Title: LCN2 – Lipocalin 2, Oryctolagus cuniculus [G1TRW8]

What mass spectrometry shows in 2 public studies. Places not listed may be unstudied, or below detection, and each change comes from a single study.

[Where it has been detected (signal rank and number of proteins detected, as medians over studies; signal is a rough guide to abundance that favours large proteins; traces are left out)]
- seminal plasma  no. 54 of 460 (1 study)
- heart left ventricle  no. 2200 of 4300 (1 study)

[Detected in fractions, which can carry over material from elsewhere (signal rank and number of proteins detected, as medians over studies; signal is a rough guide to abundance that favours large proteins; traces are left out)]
- sperm, membranes  no. 200 of 680 (1 study)